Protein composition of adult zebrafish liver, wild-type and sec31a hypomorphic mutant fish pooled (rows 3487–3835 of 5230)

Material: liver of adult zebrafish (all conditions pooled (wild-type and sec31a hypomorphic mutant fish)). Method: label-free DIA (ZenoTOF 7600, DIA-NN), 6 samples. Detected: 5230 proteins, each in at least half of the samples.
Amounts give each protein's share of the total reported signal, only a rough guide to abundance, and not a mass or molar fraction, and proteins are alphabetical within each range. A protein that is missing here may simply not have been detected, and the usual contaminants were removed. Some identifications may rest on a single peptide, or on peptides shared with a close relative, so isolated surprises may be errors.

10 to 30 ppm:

| gene name | name |
| --- | --- |
| abcb4 | ABC-type xenobiotic transporter |
| abhd14a | Protein ABHD14A |
| adcy6b | adenylate cyclase |
| aebp1b | Inactive carboxypeptidase-like protein X2 isoform X1 |
| akap6 | A kinase (PRKA) anchor protein 6 |
| alkbh7 | Alpha-ketoglutarate-dependent dioxygenase alkB homolog 7, mitochondrial |
| amfra | E3 ubiquitin-protein ligase AMFR |
| ankrd24 |  |
| anxa2b | Annexin |
| ap1s1 | AP complex subunit sigma |
| ap3s2 | AP-3 complex subunit sigma-2 |
| apoc4 | Apolipoprotein C-IV |
| arhgef15b | Ephexin-1 isoform X1 |
| armc6 | Armadillo repeat-containing protein 6 |
| arpc5b | Actin-related protein 2/3 complex subunit 5 |
| arpc5la | Actin-related protein 2/3 complex subunit 5 |
| asl | Argininosuccinate lyase |
| asun |  |
| ate1 |  |
| atg7 |  |
| atp6v1c1a | V-type proton ATPase subunit C 1-A |
| atp6v1h | V-type proton ATPase subunit H |
| atp8b5b | Phospholipid-transporting ATPase |
| atxn2 | Ataxin-2 isoform X15 |
| bat2 |  |
| bcas3 | BCAS3 microtubule associated cell migration factor |
| bckdhb | 2-oxoisovalerate dehydrogenase subunit beta, mitochondrial |
| bcl7ba | B-cell CLL/lymphoma 7 protein family member B-A |
| bco2b | Beta-carotene oxygenase 2a |
| bfb | Complement component bfb |
| bud31 | Protein BUD31 homolog |
| c1galt1lb | Glycoprotein-N-acetylgalactosamine 3-beta-galactosyltransferase 1-B |
| c1s.2 | Wu:fd46c06 protein |
| calb2a | Calretinin |
| camsap3 | Calmodulin-regulated spectrin-associated protein 3 isoform X2 |
| carmil2 | CARMIL2 |
| cav2 | Caveolin |
| ccar2 | Cell cycle and apoptosis regulator protein 2 isoform X2 |
| ccs | Copper chaperone for superoxide dismutase |
| ccz1 | Vacuolar fusion protein CCZ1 homolog |
| cdc42ep2 | CDC42 effector protein (Rho GTPase-binding) 2 |
| cds2 | Phosphatidate cytidylyltransferase |
| cebpz | CCAAT/enhancer-binding protein zeta |
| chchd7 | Coiled-coil-helix-coiled-coil-helix domain-containing protein 7 |
| chmp2b | Charged multivesicular body protein 2b |
| chmp4c | Charged multivesicular body protein 4c |
| ckap4 | Cytoskeleton-associated protein 4 |
| ckap5 | Cytoskeleton-associated protein 5 |
| ckbb | creatine kinase |
| clic2 | Chloride intracellular channel protein |
| clpxa | ATP-dependent clpX-like chaperone, mitochondrial |
| cmtr1 | Cap-specific mRNA (nucleoside-2'-O-)-methyltransferase 1 |
| cog1 |  |
| cog6 | Conserved oligomeric Golgi complex subunit 6 |
| col6a2 | Collagen alpha-2(VI) chain |
| cops6 | COP9 signalosome complex subunit 6 |
| crb3a | Crumbs homolog 3a |
| crp | C-reactive protein |
| crybg2 | Uncharacterized protein crybg2 isoform X1 |
| cst14a.2 | Cystatin-B |
| ctdsp1 | protein-serine/threonine phosphatase |
| ctnnb2 | Beta-catenin 2 |
| ctr9 | RNA polymerase-associated protein CTR9 homolog |
| ctsk | Cathepsin K |
| cul4b | Cullin-4B |
| cux1b | Protein CASP |
| cxcl13 | C-X-C motif chemokine 13 |
| cybc1 | Cytochrome b-245 chaperone 1 homolog |
| cyp46a1.3 | Cholesterol 24-hydroxylase |
| dap3 | Small ribosomal subunit protein mS29 |
| dcaf11 | DDB1- and CUL4-associated factor 11 |
| dgat1b | O-acyltransferase |
| dhrs7b | Dehydrogenase/reductase SDR family member 7B |
| dnajc10 | DnaJ homolog subfamily C member 10 |
| dnajc9 | DnaJ homolog subfamily C member 9 |
| dock1 | Dedicator of cytokinesis 1 |
| dph1 | 2-(3-amino-3-carboxypropyl)histidine synthase subunit 1 |
| dpy19l1l | Dpy-19-like 1, like |
| dpy30 | Protein dpy-30 homolog |
| dpysl3 | Dihydropyrimidinase-related protein 3 |
| dysf | Dysferlin |
| efl1 | Elongation factor-like 1 |
| egln1b | Egl nine homolog 1b isoform X1 |
| eif3eb | Eukaryotic translation initiation factor 3 subunit E-B |
| elp5 | Elongator complex protein 5 |
| endog | Endonuclease |
| enpep | Aminopeptidase |
| epd | Ependymin |
| erbb2 | Receptor protein-tyrosine kinase |
| ergic2 | Endoplasmic reticulum-Golgi intermediate compartment protein 2 |
| esyt1b | Extended synaptotagmin-1 isoform X1 |
| exoc5 | Exocyst complex component 5 |
| exoc7 | Exocyst complex component 7 |
| exosc1 | Exosome complex component CSL4 |
| exosc7 | Exosome component 7 |
| fam20a | Pseudokinase FAM20A isoform X1 |
| fam20b | Glycosaminoglycan xylosylkinase |
| fam3a | FAM3 metabolism-regulating-signaling molecule A |
| fcf1 | rRNA-processing protein FCF1 homolog |
| fgfr1op2 | FGFR1 oncogene partner 2 homolog |
| frmd8 | FERM domain-containing protein 8 |
| fscn1a | Fascin |
| fus | RNA-binding protein FUS |
| fxyd3 | FXYD domain-containing ion transport regulator |
| g3bp2b | Uncharacterized protein LOC406683 |
| gabpa | GA-binding protein alpha chain |
| gak | Cyclin-G-associated kinase |
| get4 | Golgi to ER traffic protein 4 homolog |
| gfod2 | Glucose-fructose oxidoreductase domain-containing protein 2 |
| ggps1 | Geranylgeranyl pyrophosphate synthase |
| gigyf2 | GRB10-interacting GYF protein 2 |
| gk5 | Glycerol kinase 5 |
| gls2b |  |
| gnl2 | Nucleolar GTP-binding protein 2 |
| golga2 | Golgin subfamily A member 2 |
| golm2 | Protein GOLM2 |
| gosr1 | Golgi SNAP receptor complex member 1 |
| gramd2b | GRAM domain-containing protein 2B isoform X1 |
| gripap1 | GRIP1-associated protein 1 isoform X1 |
| grk5l | G protein-coupled receptor kinase |
| hat1 | Histone acetyltransferase type B catalytic subunit |
| hax1 | HCLS1-associated protein X-1 |
| hck | Tyrosine-protein kinase |
| hdgfl2 | Hepatoma-derived growth factor-related protein 2 |
| hectd3 | E3 ubiquitin-protein ligase HECTD3 isoform X1 |
| hmox1a | Heme oxygenase |
| hnf1a | HNF1 homeobox a |
| hook3 |  |
| hsd11b2 | 11-beta-hydroxysteroid dehydrogenase type 2 |
| hspa13 | Heat shock 70 kDa protein 13 |
| htra1a | Serine protease HTRA1A |
| imp3 | U3 small nucleolar ribonucleoprotein protein IMP3 |
| ipo9 | Importin-9 isoform X1 |
| isy1 | Pre-mRNA-splicing factor ISY1 homolog |
| jpt2 | Jupiter microtubule associated homolog 2 |
| kalrnb | Kalirin RhoGEF kinase b |
| kif13bb | Kinesin-like protein KIF13B isoform X1 |
| lamtor1 | Ragulator complex protein LAMTOR1 |
| larp4aa | La ribonucleoprotein 4Aa |
| leo1 | RNA polymerase-associated protein LEO1 |
| llph | Protein LLP homolog |
| lmf2a | Lipase maturation factor |
| lmo7a | LIM domain only protein 7 isoform X2 |
| LOC100001114 |  |
| LOC101883771 | Integrase catalytic domain-containing protein |
| LOC101884821 |  |
| LOC101886447 |  |
| LOC103909810 | von Willebrand factor A domain-containing protein 5A |
| LOC108183921 |  |
| LOC110437770 | Interferon-induced very large GTPase 1 |
| LOC571431 |  |
| LOC795897 | Saxitoxin and tetrodotoxin-binding protein 2 |
| lpin1a | phosphatidate phosphatase |
| lrrc15 | Leucine rich repeat containing 15 |
| lsm1 | U6 snRNA-associated Sm-like protein LSm1 |
| lss | Terpene cyclase/mutase family member |
| ltn1 | E3 ubiquitin-protein ligase listerin |
| luc7l3 | Luc7-like protein 3 isoform 1 |
| ly97.3 | Cocaine-and amphetamine-regulated transcript protein-like 1 |
| lyar | Cell growth-regulating nucleolar protein |
| mad1l1 | Mitotic spindle assembly checkpoint protein MAD1 |
| mak16 | Protein MAK16 homolog |
| mapre3b | Microtubule-associated protein RP/EB family member 3 |
| mdh1b |  |
| med22 | Mediator of RNA polymerase II transcription subunit 22 |
| mfap1 | Microfibrillar-associated protein 1 |
| mfn2 | Mitofusin-2 |
| mgat1b | Alpha-1,3-mannosyl-glycoprotein 2-beta-N-acetylglucosaminyltransferase |
| mkrn2 | E3 ubiquitin-protein ligase makorin-2 |
| mmab | Corrinoid adenosyltransferase MMAB |
| mpp7 | MAGUK p55 subfamily member 7 |
| mre11a | Double-strand break repair protein |
| mrpl17 | Large ribosomal subunit protein bL17m |
| mrpl2 | Large ribosomal subunit protein uL2m |
| mrpl3 | Large ribosomal subunit protein uL3m |
| mrpl42 | Large ribosomal subunit protein mL42 |
| mrpl45 | Large ribosomal subunit protein mL45 |
| mrpl57 | Large ribosomal subunit protein mL63 |
| mrps24 | Small ribosomal subunit protein uS3m |
| msrb3 | Peptide-methionine (R)-S-oxide reductase |
| mt-atp8 | ATP synthase F(0) complex subunit 8 |
| mtss1 | Protein MTSS 1 isoform X2 |
| mxb | Interferon-induced GTP-binding protein MxB |
| nadk2 | NAD kinase 2, mitochondrial |
| napsa | Napsin-A precursor |
| nol10 | Nucleolar protein 10 |
| nop9 | NOP9 nucleolar protein |
| nr3c1 | Glucocorticoid receptor |
| nrxn1b | Neurexin-1b |
| nsa2 | Ribosome biogenesis protein NSA2 homolog |
| ntpcr | Cancer-related nucleoside-triphosphatase |
| nudt4a | diphosphoinositol-polyphosphate diphosphatase |
| numb | Protein numb homolog isoform X2 |
| nup50 | Nuclear pore complex protein Nup50 |
| nup85 | Nuclear pore complex protein Nup85 |
| olah | S-acyl fatty acid synthase thioesterase, medium chain |
| pafah1b2 | Platelet-activating factor acetylhydrolase IB subunit alpha2 |
| pafah1b3 | Platelet-activating factor acetylhydrolase IB subunit alpha1 |
| pak4 | non-specific serine/threonine protein kinase |
| palm1a | Paralemmin-1 |
| pam16 | Mitochondrial import inner membrane translocase subunit tim16 |
| pard6b | Partitioning defective 6 beta |
| parga | poly(ADP-ribose) glycohydrolase |
| pbxip1b | Pre-B-cell leukemia homeobox interacting protein 1b isoform X3 |
| pdlim5b | PDZ and LIM domain protein 5b isoform 2 |
| pdp2 | [Pyruvate dehydrogenase [acetyl-transferring]]-phosphatase 2, mitochondrial |
| pds5b | PDS5 cohesin-associated factor B |
| pdxka | Pyridoxal kinase |
| pex11g | Peroxisomal membrane protein 11C |
| pgam5 | Serine/threonine-protein phosphatase PGAM5, mitochondrial |
| phactr4a | Phosphatase and actin regulator 4A |
| pi4k2a | Phosphatidylinositol 4-kinase type 2-alpha |
| pih1d1 | PIH1 domain-containing protein 1 |
| pitpnaa | Phosphatidylinositol transfer protein alpha isoform |
| pkn2 | Serine/threonine-protein kinase N2 |
| pla2g12b | Group XIIB secretory phospholipase A2-like protein |
| pla2g7 | Platelet-activating factor acetylhydrolase |
| pld1 |  |
| polr3a | DNA-directed RNA polymerase subunit |
| ppil3 | Peptidyl-prolyl cis-trans isomerase |
| ppm1f | Protein phosphatase 1F |
| ppp2r5eb | Serine/threonine protein phosphatase 2A regulatory subunit |
| ppp6r3 | Protein phosphatase 6, regulatory subunit 3 |
| prkab1b | 5'-AMP-activated protein kinase subunit beta-1b |
| prmt3 | Protein arginine N-methyltransferase 3 |
| prpf4 | U4/U6 small nuclear ribonucleoprotein Prp4 |
| psmb13a | Proteasome subunit beta |
| psmb9a | Proteasome subunit beta |
| psmd10 | 26S proteasome non-ATPase regulatory subunit 10 |
| psmd4a | 26S proteasome non-ATPase regulatory subunit 4 |
| ptbp2a | Polypyrimidine tract-binding protein 2a |
| ptk2ab | Focal adhesion kinase 1 |
| ptp4a2b | Protein tyrosine phosphatase 4A2b |
| ptprsa | protein-tyrosine-phosphatase |
| purba | Purine-rich element-binding protein Ba |
| qpctla | Glutaminyl-peptide cyclotransferase |
| rab4b | Ras-related protein Rab-4B |
| rab5ab | small monomeric GTPase |
| rae1 | mRNA export factor |
| rbfox2 | RNA binding protein fox-1 homolog |
| rbm34 | RNA-binding motif protein 34 |
| rcl1 | RNA 3'-terminal phosphate cyclase-like protein |
| rcn1 | Reticulocalbin 1, EF-hand calcium-binding domain |
| riox2 | Bifunctional lysine-specific demethylase and histidyl-hydroxylase |
| rnf113a | E3 ubiquitin-protein ligase RNF113A |
| rnf20 | E3 ubiquitin protein ligase |
| rprd2a | Regulation of nuclear pre-mRNA domain-containing protein 2 |
| rps6ka4 | Ribosomal protein S6 kinase |
| rps6kb1b | Ribosomal protein S6 kinase |
| rufy1 | RUN and FYVE domain-containing 1 |
| sap18 | Histone deacetylase complex subunit SAP18 |
| sar1aa |  |
| saraf | Store-operated calcium entry-associated regulatory factor |
| scamp2 | Secretory carrier-associated membrane protein |
| scyl1 | N-terminal kinase-like protein |
| sdhaf2 | Succinate dehydrogenase assembly factor 2, mitochondrial |
| sdhaf4 | Succinate dehydrogenase assembly factor 4, mitochondrial |
| sec16b | Protein transport protein Sec16B isoform X1 |
| sema4gb | Semaphorin-4G |
| sh3bgrl | SH3 domain-binding glutamic acid-rich-like protein |
| shank3a |  |
| shpk | Sedoheptulokinase |
| si:ch1073-340j19.1 | von Willebrand factor A domain-containing protein 5A isoform X2 |
| si:ch211-11k18.4 | Si:ch211-11k18.4 |
| si:ch211-122f10.4 | Carboxypeptidase |
| si:ch211-125o16.4 | Neuroblast differentiation-associated protein AHNAK |
| si:ch211-132g1.3 | Uncharacterized protein si:ch211-132g1.3 isoform X3 |
| si:ch211-145b13.6 | NAD(P)(+)--arginine ADP-ribosyltransferase |
| si:ch211-191a24.3 |  |
| si:ch211-1i11.3 | mitogen-activated protein kinase kinase kinase |
| si:ch211-201o1.1 | NACHT, LRR and PYD domains-containing protein 3 |
| si:ch211-250g4.3 |  |
| si:ch211-262h13.5 | Si:ch211-262h13.5 |
| si:ch211-51e12.7 | Novel protein |
| si:ch73-238c9.1 | Si:ch73-238c9.1 |
| si:dkey-12j5.1 | Si:dkey-12j5.1 |
| si:dkey-238c7.16 | Novel protein |
| si:dkey-250d21.1 | Uncharacterized protein si:dkey-250d21.1 |
| si:dkey-276j7.1 | Uncharacterized protein C7orf57 homolog isoform X1 |
| si:dkey-96g2.1 | Si:dkey-96g2.1 |
| slc25a29 | Mitochondrial basic amino acids transporter |
| slc30a8 |  |
| slc30a9 | Proton-coupled zinc antiporter SLC30A9, mitochondrial |
| slc38a10 | Solute carrier family 38 member 10 isoform X2 |
| slc44a2 | Choline transporter-like protein 2 |
| slc9a6a | Sodium/hydrogen exchanger |
| smarce1 | SWI/SNF-related matrix-associated actin-dependent regulator of chromatin subfamily E member 1 |
| smpdl3a | Acid sphingomyelinase-like phosphodiesterase |
| snf8 | Vacuolar-sorting protein SNF8 |
| snrpe | Small nuclear ribonucleoprotein E |
| snx2 | Sorting nexin-2 |
| spag1a | Sperm-associated antigen 1A |
| spartb | Spartin |
| sptb | Spectrin beta chain |
| sra1 | Steroid receptor RNA activator 1 |
| srsf1b | Serine/arginine-rich splicing factor 1B |
| stat2 | Signal transducer and activator of transcription |
| sts | Steroid sulfatase (microsomal), isozyme S |
| stx5al | Syntaxin 5A, like |
| stxbp6 | Syntaxin-binding protein 6 |
| sumf2 | Inactive C-alpha-formylglycine-generating enzyme 2 |
| surf6 | Kynurenine aminotransferase 1 |
| taco1 | Translational activator of cytochrome c oxidase 1 |
| taf9 | TAF9 RNA polymerase II, TATA box-binding protein (TBP)-associated factor |
| taok1a | non-specific serine/threonine protein kinase |
| tars2 | threonine--tRNA ligase |
| tbc1d8b | TBC1 domain family member 8B |
| tcea1 | Transcription elongation factor |
| tcirg1b | V-type proton ATPase subunit a |
| tdo2b | Tryptophan 2,3-dioxygenase B |
| tfip11 | Tuftelin-interacting protein 11 |
| thnsl1 | Threonine synthase-like 1 |
| thoc5 | THO complex subunit 5 homolog |
| thoc6 | THO complex subunit 6 homolog |
| tmem135 | Transmembrane protein 135 |
| tmem256 | Transmembrane protein 256 |
| tmem263 | Transmembrane protein 263 |
| top2b | DNA topoisomerase 2 |
| tpm1 | Tropomyosin alpha-1 chain |
| tpmt.1 | thiopurine S-methyltransferase |
| tram1 | Translocating chain-associated membrane protein |
| trim107 | E3 ubiquitin-protein ligase TRIM21 |
| trmt1 | tRNA (guanine(26)-N(2))-dimethyltransferase |
| tsen54 |  |
| ttc4 | Tetratricopeptide repeat domain 4 |
| twf1a | Twinfilin-1 |
| uap1 | UDP-N-acetylhexosamine pyrophosphorylase |
| ube4a | Ubiquitin conjugation factor E4 A |
| ubr5 | E3 ubiquitin-protein ligase UBR5 |
| ubxn8 | UBX domain-containing protein 8 |
| uqcc1 | Ubiquinol-cytochrome-c reductase complex assembly factor 1 |
| use1 | Vesicle transport protein USE1 |
| utp18 | U3 small nucleolar RNA-associated protein 18 homolog |
| utp4 | Cirrhosis, autosomal recessive 1A (Cirhin) |
| utp6 | U3 small nucleolar RNA-associated protein 6 homolog |
| vcpip1 | Deubiquitinating protein VCPIP1 |
| vmp1 | Vacuole membrane protein 1 |
| vps35l | VPS35 endosomal protein-sorting factor-like |
| wdr18 | WD repeat-containing protein 18 |
| ythdf1 | YTH domain-containing family protein |
| zdhhc24 | Probable palmitoyltransferase ZDHHC24 |
| zfand1 | AN1-type zinc finger protein 1 |
| zgc:103508 | BPTF-associated chromatin complex component 1 |
| zgc:153675 | Uncharacterized protein isoform X1 |
| zgc:77222 |  |
| znf318 | Zinc finger protein 318 |
| znfx1 | NFX1-type zinc finger-containing protein 1 |
| zpr1 | Zinc finger protein ZPR1 |
| zw10 | Centromere/kinetochore protein zw10 homolog |